**CYP2B6 Cytochrome P450 2B6 in Homo sapiens**

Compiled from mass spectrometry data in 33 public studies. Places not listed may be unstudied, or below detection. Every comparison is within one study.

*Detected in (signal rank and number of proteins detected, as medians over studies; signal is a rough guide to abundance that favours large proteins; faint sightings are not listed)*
* primary hepatocytes  no. 860 of 4900 (3 studies, 730 to 1100)
* hepatocytes  no. 980 of 3500 (7 studies, 450 to 1400)
* liver  no. 1100 of 4800 (17 studies, middle half 1100 to 1400)
* liver spheroids  no. 1500 of 3700 (2 studies, 910 to 2000)
* liver microtissues  no. 880 of 1300 (1 study)
* hepatocyte spheroids  no. 1800 of 3200 (3 studies, 900 to 1900)
* metastatic pancreatic ductal adenocarcinoma tumor  no. 2600 of 7000 (1 study)

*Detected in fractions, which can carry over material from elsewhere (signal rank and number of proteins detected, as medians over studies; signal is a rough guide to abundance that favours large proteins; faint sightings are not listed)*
* liver, microsomes  no. 510 of 3800 (1 study)

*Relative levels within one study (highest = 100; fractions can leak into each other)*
* hepatocytes 100, Kupffer cells 3

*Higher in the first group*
* serum-free substitute vs fetal bovine serum at seeding, 3 weeks culture, in 3D spheroids of primary human hepatocytes: 1.6× (n=4)

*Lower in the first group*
* serum-free substitute vs fetal bovine serum at seeding, 1 week culture, in 3D spheroids of primary human hepatocytes: 1.5× (n=4)
* hepatocellular carcinoma tumor vs adjacent non-tumor tissue, in liver tissue from patients with hepatocellular carcinoma: 10× (n=124)
* hepatocellular carcinoma tumor vs matched adjacent non-tumor tissue, in liver tissue of hepatocellular carcinoma patients: 11× (n=8)
* lymphocyte-rich hepatocellular carcinoma vs adjacent normal tissue, in formalin-fixed paraffin-embedded liver tissue from patients with hepatocellular carcinoma: 1.9× (n=13)
* hepatocellular carcinoma tumor vs adjacent non-tumorous liver, in immune cell-depleted cell pellets (tumor, hepatocyte and stromal cells) from liver tissue of patients with hepatocellular carcinoma: 11× (n=29)
* large cell carcinoma vs adenocarcinoma, in early-stage non-small cell lung cancer tumours: 1.5× (n=22)
* reconditioning with whole blood vs decellularized, in tissue-engineered human veins: 1.9× (n=15)

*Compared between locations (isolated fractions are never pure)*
* hepatic stellate cells vs hepatocytes, in Homo sapiens: quantified only in Hepatocytes (n=3)
* liver sinusoidal endothelial cells vs hepatocytes, in Homo sapiens: quantified only in Hepatocytes (n=3)